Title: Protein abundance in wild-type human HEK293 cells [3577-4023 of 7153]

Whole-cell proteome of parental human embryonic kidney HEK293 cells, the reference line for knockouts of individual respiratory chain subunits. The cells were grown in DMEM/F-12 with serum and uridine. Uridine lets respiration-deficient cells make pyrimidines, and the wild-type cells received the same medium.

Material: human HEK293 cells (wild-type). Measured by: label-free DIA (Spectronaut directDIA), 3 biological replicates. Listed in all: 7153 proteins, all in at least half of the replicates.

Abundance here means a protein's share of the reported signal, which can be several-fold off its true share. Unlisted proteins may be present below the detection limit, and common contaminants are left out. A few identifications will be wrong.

AIDA (Axin interactor, dorsalization-associated protein): 26 ppm; AP1S1 (AP-1 complex subunit sigma-1A): 26 ppm; RAB11FIP1 (Rab11 family-interacting protein 1): 26 ppm; RNF213 (E3 ubiquitin-protein ligase RNF213): 26 ppm; MSTO1 (Protein misato homolog 1): 26 ppm; MYO9B (Unconventional myosin-IXb): 26 ppm; SNTB1 (Beta-1-syntrophin): 26 ppm; MLF2 (Myeloid leukemia factor 2): 26 ppm; CTPS2 (CTP synthase 2): 26 ppm; RIDA (2-iminobutanoate/2-iminopropanoate deaminase): 26 ppm; USP24 (Ubiquitin carboxyl-terminal hydrolase 24): 26 ppm; CCHCR1 (Coiled-coil alpha-helical rod protein 1): 26 ppm; FTSJ1 (tRNA (cytidine(32)/guanosine(34)-2'-O)-methyltransferase): 26 ppm; FAM98B (Protein FAM98B): 26 ppm; UBE2Q2 (Ubiquitin-conjugating enzyme E2 Q2): 26 ppm; BROX (BRO1 domain-containing protein BROX): 26 ppm; ACOT8 (Acyl-coenzyme A thioesterase 8): 26 ppm; BCAT1 (Branched-chain-amino-acid aminotransferase, cytosolic): 26 ppm; CBLL1 (E3 ubiquitin-protein ligase Hakai): 26 ppm.
FDX2 (Ferredoxin-2, mitochondrial): 26 ppm; GNG2 (Guanine nucleotide-binding protein G(I)/G(S)/G(O) subunit gamma-2): 26 ppm; GCFC2 (Intron Large complex component GCFC2): 26 ppm; GAN (Gigaxonin): 26 ppm; GSN (Gelsolin): 26 ppm; TOM1L1 (TOM1-like protein 1): 26 ppm; GGPS1 (Geranylgeranyl pyrophosphate synthase): 26 ppm; ANKRD17 (Ankyrin repeat domain-containing protein 17): 26 ppm; HOXA10 (Homeobox protein Hox-A10): 26 ppm; CHMP3 (Charged multivesicular body protein 3): 26 ppm; RABGGTB (Geranylgeranyl transferase type-2 subunit beta): 26 ppm; MARK2 (Serine/threonine-protein kinase MARK2): 26 ppm; NOA1 (Nitric oxide-associated protein 1): 26 ppm; CNOT9 (CCR4-NOT transcription complex subunit 9): 26 ppm; SLC5A6 (Sodium-dependent multivitamin transporter): 26 ppm; GMPPA (Mannose-1-phosphate guanylyltransferase regulatory subunit alpha): 26 ppm; PCYT2 (Ethanolamine-phosphate cytidylyltransferase): 26 ppm; NUDCD3 (NudC domain-containing protein 3): 26 ppm; FTL (Ferritin light chain): 26 ppm.
RBM26 (RNA-binding protein 26): 26 ppm; SLAIN2 (SLAIN motif-containing protein 2): 26 ppm; GET1 (Guided entry of tail-anchored proteins factor 1): 26 ppm; PDXK (Pyridoxal kinase): 26 ppm; SHOC2 (Leucine-rich repeat protein SHOC-2): 26 ppm; APOBEC3C (DNA dC->dU-editing enzyme APOBEC-3C): 26 ppm; BCORL1 (BCL-6 corepressor-like protein 1): 26 ppm; ANAPC2 (Anaphase-promoting complex subunit 2): 26 ppm; MINDY3 (Ubiquitin carboxyl-terminal hydrolase MINDY-3): 26 ppm; SMARCA2 (SWI/SNF-related matrix-associated actin-dependent regulator of chromatin subfamily A member 2): 26 ppm; PCCA (Propionyl-CoA carboxylase alpha chain, mitochondrial): 26 ppm; ALKBH6 (Probable RNA/DNA demethylase ALKBH6): 26 ppm; NMD3 (60S ribosomal export protein NMD3): 26 ppm; ALDH1A3 (Retinaldehyde dehydrogenase 3): 26 ppm; TMT1A (Thiol S-methyltransferase TMT1A): 26 ppm; EHMT1 (Histone-lysine N-methyltransferase EHMT1): 26 ppm; CERS6 (Ceramide synthase 6): 26 ppm; GLRX (Glutaredoxin-1): 26 ppm; PLXDC2 (Plexin domain-containing protein 2): 26 ppm.
STK38L (Serine/threonine-protein kinase 38-like): 26 ppm; KPNA5 (Importin subunit alpha-6): 26 ppm; CEP55 (Centrosomal protein of 55 kDa): 26 ppm; GK (Glycerol kinase): 26 ppm; BAIAP2L1 (BAR/IMD domain-containing adapter protein 2-like 1): 26 ppm; POLG (DNA polymerase subunit gamma-1): 26 ppm; CETN3 (Centrin-3): 26 ppm; PCDH7 (Protocadherin-7): 26 ppm; CYP4X1 (Cytochrome P450 4X1): 26 ppm; NHERF2 (Na(+)/H(+) exchange regulatory cofactor NHE-RF2): 26 ppm; GEMIN8 (Gem-associated protein 8): 26 ppm; ARPIN (Arpin): 26 ppm; HPF1 (Histone PARylation factor 1): 26 ppm; COMMD10 (COMM domain-containing protein 10): 26 ppm; RAB1A (Ras-related protein Rab-1A): 26 ppm; DUSP11 (RNA/RNP complex-1-interacting phosphatase): 26 ppm; RFK (Riboflavin kinase): 26 ppm; NAGA (Alpha-N-acetylgalactosaminidase): 26 ppm; FMNL2 (Formin-like protein 2): 25 ppm.
ATL3 (Atlastin-3): 25 ppm; DUS3L (tRNA-dihydrouridine(47) synthase [NAD(P)(+)]-like): 25 ppm; CHEK2 (Serine/threonine-protein kinase Chk2): 25 ppm; TMEM245 (Transmembrane protein 245): 25 ppm; CHD1L (Chromodomain-helicase-DNA-binding protein 1-like): 25 ppm; PRKRA (Interferon-inducible double-stranded RNA-dependent protein kinase activator A): 25 ppm; SNCA (Alpha-synuclein): 25 ppm; DCAF8 (DDB1- and CUL4-associated factor 8): 25 ppm; MBD2 (Methyl-CpG-binding domain protein 2): 25 ppm; RPP25L (Ribonuclease P protein subunit p25-like protein): 25 ppm; TELO2 (Telomere length regulation protein TEL2 homolog): 25 ppm; CMAS (N-acylneuraminate cytidylyltransferase): 25 ppm; TTYH3 (Protein tweety homolog 3): 25 ppm; TK1 (Thymidine kinase, cytosolic): 25 ppm; NME4 (Nucleoside diphosphate kinase, mitochondrial): 25 ppm; PTGR3 (Prostaglandin reductase 3): 25 ppm; ACSL4 (Long-chain-fatty-acid--CoA ligase 4): 25 ppm; OS9 (Protein OS-9): 25 ppm; BCL7C (B-cell CLL/lymphoma 7 protein family member C): 25 ppm.
POGLUT1 (Protein O-glucosyltransferase 1): 25 ppm; PIK3R2 (Phosphatidylinositol 3-kinase regulatory subunit beta): 25 ppm; URI1 (Unconventional prefoldin RPB5 interactor 1): 25 ppm; SETD3 (Actin-histidine N-methyltransferase): 25 ppm; TXNDC15 (Thioredoxin domain-containing protein 15): 25 ppm; CTSL (Procathepsin L): 25 ppm; CDC23 (Cell division cycle protein 23 homolog): 25 ppm; ICMT (Protein-S-isoprenylcysteine O-methyltransferase): 25 ppm; PTPRG (Receptor-type tyrosine-protein phosphatase gamma): 25 ppm; ACTMAP (Actin maturation protease): 25 ppm; NISCH (Nischarin): 25 ppm; VPS35L (VPS35 endosomal protein-sorting factor-like): 25 ppm; SDC1 (Syndecan-1): 25 ppm; MED15 (Mediator of RNA polymerase II transcription subunit 15): 25 ppm; POLR3D (DNA-directed RNA polymerase III subunit RPC4): 25 ppm; GBE1 (1,4-alpha-glucan-branching enzyme): 25 ppm; ERGIC2 (Endoplasmic reticulum-Golgi intermediate compartment protein 2): 25 ppm; HYPK (Huntingtin-interacting protein K): 25 ppm; TTF2 (Transcription termination factor 2): 25 ppm.
MPP7 (MAGUK p55 subfamily member 7): 25 ppm; DHODH (Dihydroorotate dehydrogenase (quinone), mitochondrial): 25 ppm; P3H2 (Prolyl 3-hydroxylase 2): 25 ppm; BCOR (BCL-6 corepressor): 25 ppm; ZNF592 (Zinc finger protein 592): 25 ppm; STAM2 (Signal transducing adapter molecule 2): 25 ppm; PITPNA (Phosphatidylinositol transfer protein alpha isoform): 25 ppm; DCP2 (m7GpppN-mRNA hydrolase): 25 ppm; POLR3C (DNA-directed RNA polymerase III subunit RPC3): 25 ppm; MTR (Methionine synthase): 25 ppm; MED1 (Mediator of RNA polymerase II transcription subunit 1): 25 ppm; SFXN4 (Sideroflexin-4): 25 ppm; NUP210L (Nuclear pore membrane glycoprotein 210-like): 25 ppm; CCDC50 (Coiled-coil domain-containing protein 50): 25 ppm; SELENOS (Selenoprotein S): 25 ppm; MAPK14 (Mitogen-activated protein kinase 14): 25 ppm; TOM1 (Target of Myb1 membrane trafficking protein): 25 ppm; ORC4 (Origin recognition complex subunit 4): 25 ppm; C2orf49 (Ashwin): 25 ppm.
SMC6 (Structural maintenance of chromosomes protein 6): 25 ppm; MRGBP (MRG/MORF4L-binding protein): 25 ppm; SVIP (Small VCP/p97-interacting protein): 25 ppm; NR2F1 (COUP transcription factor 1): 25 ppm; MPRIP (Myosin phosphatase Rho-interacting protein): 25 ppm; SDE2 (Splicing regulator SDE2): 25 ppm; TMEM63B (Mechanosensitive cation channel TMEM63B): 25 ppm; CWC25 (Pre-mRNA-splicing factor CWC25 homolog): 25 ppm; DMAC2 (Distal membrane-arm assembly complex protein 2): 25 ppm; BLOC1S1 (Biogenesis of lysosome-related organelles complex 1 subunit 1): 25 ppm; NDUFA11 (NADH dehydrogenase [ubiquinone] 1 alpha subcomplex subunit 11): 25 ppm; NSMCE4A (Non-structural maintenance of chromosomes element 4 homolog A): 25 ppm; TACC1 (Transforming acidic coiled-coil-containing protein 1): 25 ppm; TRIM27 (Zinc finger protein RFP): 25 ppm; GNPAT (Dihydroxyacetone phosphate acyltransferase): 25 ppm; STX18 (Syntaxin-18): 24 ppm; NDUFV3 (NADH dehydrogenase [ubiquinone] flavoprotein 3, mitochondrial): 24 ppm; BMI1 (Polycomb complex protein BMI-1): 24 ppm; SPINT2 (Kunitz-type protease inhibitor 2): 24 ppm.
CDC45 (Cell division control protein 45 homolog): 24 ppm; TXNL4A (Thioredoxin-like protein 4A): 24 ppm; PNMA2 (Paraneoplastic antigen Ma2): 24 ppm; ZC3H7B (Zinc finger CCCH domain-containing protein 7B): 24 ppm; PLCB4 (1-phosphatidylinositol 4,5-bisphosphate phosphodiesterase beta-4): 24 ppm; YRDC (Threonylcarbamoyl-AMP synthase): 24 ppm; C5orf22 (UPF0489 protein C5orf22): 24 ppm; TRIP6 (Thyroid receptor-interacting protein 6): 24 ppm; DHX57 (Putative ATP-dependent RNA helicase DHX57): 24 ppm; FAM114A2 (Protein FAM114A2): 24 ppm; FZD2 (Frizzled-2): 24 ppm; TMEM263 (Transmembrane protein 263): 24 ppm; DHX38 (Pre-mRNA-splicing factor ATP-dependent RNA helicase PRP16): 24 ppm; PELO (Protein pelota homolog): 24 ppm; MICA (MHC class I polypeptide-related sequence A): 24 ppm; NEK9 (Serine/threonine-protein kinase Nek9): 24 ppm; CCDC144A (Coiled-coil domain-containing protein 144A): 24 ppm; PIGU (GPI-anchor transamidase component PIGU): 24 ppm; PSMG2 (Proteasome assembly chaperone 2): 24 ppm.
FNBP4 (Formin-binding protein 4): 24 ppm; PTPN2 (Tyrosine-protein phosphatase non-receptor type 2): 24 ppm; SLC6A8 (Sodium- and chloride-dependent creatine transporter 1): 24 ppm; PLEKHA5 (Pleckstrin homology domain-containing family A member 5): 24 ppm; CUTC (Copper homeostasis protein cutC homolog): 24 ppm; EIF2D (Eukaryotic translation initiation factor 2D): 24 ppm; GTPBP8 (GTP-binding protein 8): 24 ppm; NDRG2 (Protein NDRG2): 24 ppm; NR2C2AP (Nuclear receptor 2C2-associated protein): 24 ppm; PTPRD (Receptor-type tyrosine-protein phosphatase delta): 24 ppm; VPS53 (Vacuolar protein sorting-associated protein 53 homolog): 24 ppm; ATP6V0A2 (V-type proton ATPase 116 kDa subunit a 2): 24 ppm; NRBP1 (Nuclear receptor-binding protein): 24 ppm; CHD2 (Chromodomain-helicase-DNA-binding protein 2): 24 ppm; BOD1 (Biorientation of chromosomes in cell division protein 1): 24 ppm; DPP9 (Dipeptidyl peptidase 9): 24 ppm; SACS (Sacsin): 24 ppm; RHOA (Transforming protein RhoA): 24 ppm; COL14A1 (Collagen alpha-1(XIV) chain): 24 ppm.
KNSTRN (Small kinetochore-associated protein): 24 ppm; BRD8 (Bromodomain-containing protein 8): 24 ppm; ERLEC1 (Endoplasmic reticulum lectin 1): 24 ppm; SPAG7 (Sperm-associated antigen 7): 24 ppm; TAOK3 (Serine/threonine-protein kinase TAO3): 24 ppm; WDR55 (WD repeat-containing protein 55): 24 ppm; COG7 (Conserved oligomeric Golgi complex subunit 7): 24 ppm; PSME4 (Proteasome activator complex subunit 4): 24 ppm; GALNT3 (Polypeptide N-acetylgalactosaminyltransferase 3): 24 ppm; C15orf40 (UPF0235 protein C15orf40): 24 ppm; UNK (RING finger protein unkempt homolog): 24 ppm; KIF20A (Kinesin-like protein KIF20A): 24 ppm; BCAM (Basal cell adhesion molecule): 24 ppm; STK35 (Serine/threonine-protein kinase 35): 24 ppm, detected in 2 of 3; MTMR1 (Phosphatidylinositol-3-phosphate phosphatase MTMR1): 24 ppm; TMEM209 (Transmembrane protein 209): 24 ppm; PDRG1 (p53 and DNA damage-regulated protein 1): 24 ppm; SMAD2 (Mothers against decapentaplegic homolog 2): 24 ppm; PNPLA6 (Patatin-like phospholipase domain-containing protein 6): 24 ppm.
ASF1A (Histone chaperone ASF1A): 24 ppm; FCGRT (IgG receptor FcRn large subunit p51): 24 ppm; DIP2B (Disco-interacting protein 2 homolog B): 24 ppm; UBIAD1 (UbiA prenyltransferase domain-containing protein 1): 24 ppm; SLC27A2 (Long-chain fatty acid transport protein 2): 24 ppm; DVL1 (Segment polarity protein dishevelled homolog DVL-1): 24 ppm; UPF3B (Regulator of nonsense transcripts 3B): 24 ppm; WAC (WW domain-containing adapter protein with coiled-coil): 24 ppm; LONP2 (Lon protease homolog 2, peroxisomal): 24 ppm; EXT2 (Exostosin-2): 24 ppm; KTI12 (Protein KTI12 homolog): 24 ppm; SLC1A4 (Neutral amino acid transporter A): 24 ppm; INSR (Insulin receptor): 24 ppm; DICER1 (Endoribonuclease Dicer): 24 ppm; PPP1R14C (Protein phosphatase 1 regulatory subunit 14C): 24 ppm; PLGRKT (Plasminogen receptor (KT)): 24 ppm; VAV2 (Guanine nucleotide exchange factor VAV2): 24 ppm; NF1 (Neurofibromin): 24 ppm; CRADD (Death domain-containing protein CRADD): 24 ppm.
RAB22A (Ras-related protein Rab-22A): 24 ppm; PAXX (Protein PAXX): 24 ppm; NARS2 (Asparaginyl-tRNA synthetase): 24 ppm; NAA20 (N-alpha-acetyltransferase 20): 24 ppm; TMUB1 (Transmembrane and ubiquitin-like domain-containing protein 1): 24 ppm; SLC39A11 (Zinc transporter ZIP11): 24 ppm; AAR2 (Protein AAR2 homolog): 24 ppm; UFSP2 (Ufm1-specific protease 2): 24 ppm; TWSG1 (Twisted gastrulation protein homolog 1): 24 ppm; PXMP2 (Peroxisomal membrane protein 2): 24 ppm; SRCAP (Helicase SRCAP): 24 ppm; BAG4 (BAG family molecular chaperone regulator 4): 24 ppm; MIEF1 (Mitochondrial dynamics protein MIEF1): 23 ppm; THG1L (Probable tRNA(His) guanylyltransferase): 23 ppm; ZNF346 (Zinc finger protein 346): 23 ppm; INF2 (Inverted formin-2): 23 ppm; SLC16A10 (Monocarboxylate transporter 10): 23 ppm; ZNF318 (Zinc finger protein 318): 23 ppm; SOWAHC (Ankyrin repeat domain-containing protein SOWAHC): 23 ppm.
TPM2 (Tropomyosin beta chain): 23 ppm; LSM14B (Protein LSM14 homolog B): 23 ppm; GSK3B (Glycogen synthase kinase-3 beta): 23 ppm; RSRC1 (Serine/Arginine-related protein 53): 23 ppm; LRRC41 (Leucine-rich repeat-containing protein 41): 23 ppm; GRN (Progranulin): 23 ppm; NIT1 (Deaminated glutathione amidase): 23 ppm; TTC13 (Tetratricopeptide repeat protein 13): 23 ppm; DHRS7B (Dehydrogenase/reductase SDR family member 7B): 23 ppm; HNRNPLL (Heterogeneous nuclear ribonucleoprotein L-like): 23 ppm; PANK4 (4'-phosphopantetheine phosphatase): 23 ppm; SNX4 (Sorting nexin-4): 23 ppm; ARPC1B (Actin-related protein 2/3 complex subunit 1B): 23 ppm; CENPH (Centromere protein H): 23 ppm; DCTN6 (Dynactin subunit 6): 23 ppm; CRBN (Protein cereblon): 23 ppm; TPMT (Thiopurine S-methyltransferase): 23 ppm; SERINC1 (Serine incorporator 1): 23 ppm; ORMDL1 (ORM1-like protein 1): 23 ppm.
CENPC (Centromere protein C): 23 ppm; HLTF (Helicase-like transcription factor): 23 ppm; MRPL42 (Large ribosomal subunit protein mL42): 23 ppm; TTC38 (Tetratricopeptide repeat protein 38): 23 ppm; CTSA (Lysosomal protective protein): 23 ppm; LIMS1 (LIM and senescent cell antigen-like-containing domain protein 1): 23 ppm; TJP2 (Tight junction protein 2): 23 ppm; SPTBN2 (Spectrin beta chain, non-erythrocytic 2): 23 ppm; CHTF18 (Chromosome transmission fidelity protein 18 homolog): 23 ppm; HTATIP2 (Protein HTATIP2): 23 ppm; OVCA2 (Esterase OVCA2): 23 ppm; SPTY2D1 (Protein SPT2 homolog): 23 ppm; NAPRT (Nicotinate phosphoribosyltransferase): 23 ppm; PRCC (Proline-rich protein PRCC): 23 ppm; CHD8 (Chromodomain-helicase-DNA-binding protein 8): 23 ppm; AKAP13 (A-kinase anchor protein 13): 23 ppm; SRGAP2 (SLIT-ROBO Rho GTPase-activating protein 2): 23 ppm; PPP6C (Serine/threonine-protein phosphatase 6 catalytic subunit): 23 ppm; MAP2K3 (Dual specificity mitogen-activated protein kinase kinase 3): 23 ppm.
C2CD5 (C2 domain-containing protein 5): 23 ppm; NIP7 (60S ribosome subunit biogenesis protein NIP7 homolog): 23 ppm; ALG9 (Alpha-1,2-mannosyltransferase ALG9): 23 ppm; MYO19 (Unconventional myosin-XIX): 23 ppm; GRK2 (Beta-adrenergic receptor kinase 1): 23 ppm; BAZ2A (Bromodomain adjacent to zinc finger domain protein 2A): 23 ppm; RRAS2 (Ras-related protein R-Ras2): 23 ppm; LGALSL (Galectin-related protein): 23 ppm; ZNF768 (Zinc finger protein 768): 23 ppm; DNMT3A (DNA (cytosine-5)-methyltransferase 3A): 23 ppm; HLCS (Biotin--protein ligase): 23 ppm; SEPHS2 (Selenide, water dikinase 2): 23 ppm; FAM8A1 (Protein FAM8A1): 23 ppm; BRAT1 (Integrator complex assembly factor BRAT1): 23 ppm; DHCR24 (Delta(24)-sterol reductase): 23 ppm; NOL12 (Nucleolar protein 12): 23 ppm; SYVN1 (E3 ubiquitin-protein ligase synoviolin): 23 ppm; TEX11 (Testis-expressed protein 11): 23 ppm, detected in 2 of 3; TRIM24 (Transcription intermediary factor 1-alpha): 23 ppm.
TMEM131 (Transmembrane protein 131): 23 ppm; DEGS1 (Sphingolipid delta(4)-desaturase DES1): 23 ppm; GHDC (GH3 domain-containing protein): 23 ppm; NTHL1 (Endonuclease III-like protein 1): 23 ppm; STAU2 (Double-stranded RNA-binding protein Staufen homolog 2): 23 ppm; EPS8 (Epidermal growth factor receptor kinase substrate 8): 23 ppm; EMC10 (ER membrane protein complex subunit 10): 23 ppm; ILK (Scaffold protein ILK): 23 ppm; EP300 (Histone acetyltransferase p300): 23 ppm; INPPL1 (Phosphatidylinositol 3,4,5-trisphosphate 5-phosphatase 2): 23 ppm; MLLT11 (Protein AF1q): 23 ppm; SHPRH (E3 ubiquitin-protein ligase SHPRH): 23 ppm, detected in 2 of 3; USP15 (Ubiquitin carboxyl-terminal hydrolase 15): 23 ppm; CHORDC1 (Cysteine and histidine-rich domain-containing protein 1): 23 ppm; GJA1 (Gap junction alpha-1 protein): 23 ppm; CIP2A (Protein CIP2A): 23 ppm; FBXO7 (F-box only protein 7): 23 ppm; CFAP36 (Cilia- and flagella-associated protein 36): 23 ppm; PIGG (GPI ethanolamine phosphate transferase 2, catalytic subunit): 23 ppm.
SEPTIN6 (Septin-6): 23 ppm; GNB1L (Guanine nucleotide-binding protein subunit beta-like protein 1): 23 ppm; TRMT6 (tRNA (adenine(58)-N(1))-methyltransferase non-catalytic subunit TRM6): 23 ppm; GGA3 (ADP-ribosylation factor-binding protein GGA3): 23 ppm; NUDT1 (Oxidized purine nucleoside triphosphate hydrolase): 23 ppm; EIF3K (Eukaryotic translation initiation factor 3 subunit K): 22 ppm; GRPEL2 (GrpE protein homolog 2, mitochondrial): 22 ppm; PHC3 (Polyhomeotic-like protein 3): 22 ppm; CDS2 (Phosphatidate cytidylyltransferase 2): 22 ppm; FNDC3A (Fibronectin type-III domain-containing protein 3A): 22 ppm; ITPR1 (Inositol 1,4,5-trisphosphate-gated calcium channel ITPR1): 22 ppm; MZT2B (Mitotic-spindle organizing protein 2B): 22 ppm; RANBP6 (Ran-binding protein 6): 22 ppm; PDZD8 (PDZ domain-containing protein 8): 22 ppm; PTPN13 (Tyrosine-protein phosphatase non-receptor type 13): 22 ppm; MGA (MAX gene-associated protein): 22 ppm; CHAC2 (Glutathione-specific gamma-glutamylcyclotransferase 2): 22 ppm; INPP5B (Type II inositol 1,4,5-trisphosphate 5-phosphatase): 22 ppm; RNF214 (RING finger protein 214): 22 ppm.
POMGNT2 (Protein O-linked-mannose beta-1,4-N-acetylglucosaminyltransferase 2): 22 ppm; LZTFL1 (Leucine zipper transcription factor-like protein 1): 22 ppm; EEFSEC (Selenocysteine-specific elongation factor): 22 ppm; DHPS (Deoxyhypusine synthase): 22 ppm; MED16 (Mediator of RNA polymerase II transcription subunit 16): 22 ppm; DROSHA (Ribonuclease 3): 22 ppm; HECTD3 (E3 ubiquitin-protein ligase HECTD3): 22 ppm; POLR3K (DNA-directed RNA polymerase III subunit RPC10): 22 ppm; SLC25A17 (Peroxisomal membrane protein PMP34): 22 ppm; RFX1 (MHC class II regulatory factor RFX1): 22 ppm; ITSN1 (Intersectin-1): 22 ppm; C5orf24 (UPF0461 protein C5orf24): 22 ppm; MBD1 (Methyl-CpG-binding domain protein 1): 22 ppm; PSEN1 (Presenilin-1): 22 ppm; SEC24B (Protein transport protein Sec24B): 22 ppm; HSPB8 (Heat shock protein beta-8): 22 ppm, detected in 2 of 3; ELP3 (Elongator complex protein 3): 22 ppm; UQCR10 (Cytochrome b-c1 complex subunit 9): 22 ppm; EXOSC1 (Exosome complex component CSL4): 22 ppm.
CTCF (Transcriptional repressor CTCF): 22 ppm; DNAJC21 (DnaJ homolog subfamily C member 21): 22 ppm; ATRX (Transcriptional regulator ATRX): 22 ppm; PHKG2 (Phosphorylase b kinase gamma catalytic chain, liver/testis isoform): 22 ppm; OSTF1 (Osteoclast-stimulating factor 1): 22 ppm; BCL10 (B-cell lymphoma/leukemia 10): 22 ppm; RTCA (RNA 3'-terminal phosphate cyclase): 22 ppm; KMT2B (Histone-lysine N-methyltransferase 2B): 22 ppm; CTDSPL2 (CTD small phosphatase-like protein 2): 22 ppm; KATNB1 (Katanin p80 WD40 repeat-containing subunit B1): 22 ppm; PCYOX1L (Prenylcysteine oxidase 1-like): 22 ppm; EPCAM (Epithelial cell adhesion molecule): 22 ppm; TDRD3 (Tudor domain-containing protein 3): 22 ppm; BAG5 (BAG family molecular chaperone regulator 5): 22 ppm; CWC27 (Spliceosome-associated protein CWC27 homolog): 22 ppm; TRABD (TraB domain-containing protein): 22 ppm; TP53RK (EKC/KEOPS complex subunit TP53RK): 22 ppm; METTL16 (RNA N(6)-adenosine-methyltransferase METTL16): 22 ppm; LMAN2L (VIP36-like protein): 22 ppm.
UBE2B (Ubiquitin-conjugating enzyme E2 B): 22 ppm; BLOC1S4 (Biogenesis of lysosome-related organelles complex 1 subunit 4): 22 ppm; STX10 (Syntaxin-10): 22 ppm; MST1R (Macrophage-stimulating protein receptor): 22 ppm; GCSH (Glycine cleavage system H protein, mitochondrial): 22 ppm; USP16 (Ubiquitin carboxyl-terminal hydrolase 16): 22 ppm; CLIP1 (CAP-Gly domain-containing linker protein 1): 22 ppm; CDCA3 (Cell division cycle-associated protein 3): 22 ppm; KIAA0319L (Dyslexia-associated protein KIAA0319-like protein): 22 ppm; GNPDA1 (Glucosamine-6-phosphate deaminase 1): 22 ppm; XXYLT1 (Xyloside xylosyltransferase 1): 22 ppm; VPS16 (Vacuolar protein sorting-associated protein 16 homolog): 22 ppm; EIF4ENIF1 (Eukaryotic translation initiation factor 4E transporter): 22 ppm; SIRPA (Tyrosine-protein phosphatase non-receptor type substrate 1): 22 ppm; PSMD5 (26S proteasome non-ATPase regulatory subunit 5): 22 ppm; VPS52 (Vacuolar protein sorting-associated protein 52 homolog): 22 ppm; LDAH (Lipid droplet-associated hydrolase): 22 ppm; RMND5A (E3 ubiquitin-protein transferase RMND5A): 22 ppm; GM2A (Ganglioside GM2 activator): 22 ppm.
OSBPL3 (Oxysterol-binding protein-related protein 3): 22 ppm; NDUFAF5 (Arginine-hydroxylase NDUFAF5, mitochondrial): 22 ppm; STX3 (Syntaxin-3): 22 ppm; MTRES1 (Mitochondrial transcription rescue factor 1): 22 ppm; ARMC10 (Armadillo repeat-containing protein 10): 22 ppm; MED23 (Mediator of RNA polymerase II transcription subunit 23): 22 ppm; GCAT (2-amino-3-ketobutyrate coenzyme A ligase, mitochondrial): 22 ppm; TMEM165 (Putative divalent cation/proton antiporter TMEM165): 22 ppm; MAP3K4 (Mitogen-activated protein kinase kinase kinase 4): 22 ppm; DPH2 (2-(3-amino-3-carboxypropyl)histidine synthase subunit 2): 22 ppm; DHRS11 (Dehydrogenase/reductase SDR family member 11): 22 ppm; IPO8 (Importin-8): 22 ppm; BIRC5 (Baculoviral IAP repeat-containing protein 5): 22 ppm; UCK1 (Uridine-cytidine kinase 1): 22 ppm; POP4 (Ribonuclease P protein subunit p29): 22 ppm; ATF7IP (Activating transcription factor 7-interacting protein 1): 22 ppm; MAP3K7 (Mitogen-activated protein kinase kinase kinase 7): 22 ppm; TRMT1L (tRNA (guanine(27)-N(2))-dimethyltransferase): 22 ppm; NUDT4 (Diphosphoinositol polyphosphate phosphohydrolase 2): 22 ppm.
RAD18 (E3 ubiquitin-protein ligase RAD18): 22 ppm; TAX1BP1 (Tax1-binding protein 1): 22 ppm; KIFC1 (Kinesin-like protein KIFC1): 22 ppm; ESS2 (Splicing factor ESS-2 homolog): 22 ppm; SLMAP (Sarcolemmal membrane-associated protein): 22 ppm; INTS7 (Integrator complex subunit 7): 22 ppm; CCDC25 (Coiled-coil domain-containing protein 25): 22 ppm; MRPS18C (Small ribosomal subunit protein bS18m): 22 ppm; ARHGEF6 (Rho guanine nucleotide exchange factor 6): 22 ppm; TMEM41B (Transmembrane protein 41B): 22 ppm; CALCOCO2 (Calcium-binding and coiled-coil domain-containing protein 2): 22 ppm; INTS1 (Integrator complex subunit 1): 22 ppm; TARBP2 (RISC-loading complex subunit TARBP2): 22 ppm; NDUFA6 (NADH dehydrogenase [ubiquinone] 1 alpha subcomplex subunit 6): 21 ppm; CCDC93 (Coiled-coil domain-containing protein 93): 21 ppm; SVIL (Supervillin): 21 ppm; DDB2 (DNA damage-binding protein 2): 21 ppm; LRRFIP2 (Leucine-rich repeat flightless-interacting protein 2): 21 ppm; PDIA5 (Protein disulfide-isomerase A5): 21 ppm.
GSK3A (Glycogen synthase kinase-3 alpha): 21 ppm; JPH1 (Junctophilin-1): 21 ppm; C9orf78 (Splicing factor C9orf78): 21 ppm; PPIC (Peptidyl-prolyl cis-trans isomerase C): 21 ppm; LPP (Lipoma-preferred partner): 21 ppm; PHF23 (PHD finger protein 23): 21 ppm; CRLF3 (Cytokine receptor-like factor 3): 21 ppm; LYRM4 (LYR motif-containing protein 4): 21 ppm; MAP2K6 (Dual specificity mitogen-activated protein kinase kinase 6): 21 ppm; PSTPIP2 (Proline-serine-threonine phosphatase-interacting protein 2): 21 ppm.